Metabolite differences between a skeletal muscle-colonizing 4T1 subline and parental mouse 4T1 cells, positive ion mode

The 4T1-SkM subline was derived from a rare skeletal muscle metastasis of mouse 4T1 mammary carcinoma and serially passaged through BALB/c mice until it colonized muscle efficiently. Skeletal muscle is normally a poor site for metastatic growth, and oxidative stress is thought to be what limits tumour cells there. Both lines were grown under identical culture conditions, extracted at equal cell numbers, and compared by liquid chromatography–mass spectrometry in positive ion mode.

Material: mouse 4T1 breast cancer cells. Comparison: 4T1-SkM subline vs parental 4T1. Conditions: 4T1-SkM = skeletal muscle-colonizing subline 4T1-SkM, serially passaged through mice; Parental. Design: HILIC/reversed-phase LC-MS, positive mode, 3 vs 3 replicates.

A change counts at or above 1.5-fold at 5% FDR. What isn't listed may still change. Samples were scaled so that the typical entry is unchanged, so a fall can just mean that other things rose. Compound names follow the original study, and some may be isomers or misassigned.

Of 68 compounds tested, 3 were higher and 4 lower in “4T1-SkM” than in “Parental”.

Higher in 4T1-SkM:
Adenine  3.3x, 3/3 agree
Methionine  2x, 3/3 agree
Histidine  2x, 3/3 agree

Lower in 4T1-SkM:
cAMP  15x, 2/2 agree
Guanine  2.3x, 3/3 agree
Hypoxanthine  2.1x, 3/3 agree
gamma-Glutamylcysteine  1.9x, 3/3 agree

Purines stand out: adenine is higher in the subline, while guanine, hypoxanthine and cAMP are lower, cAMP by far the most. gamma-Glutamylcysteine, the precursor of glutathione, is also lower. Because the subline went through in vivo selection and clonal expansion, some differences may reflect drift rather than adaptation to muscle.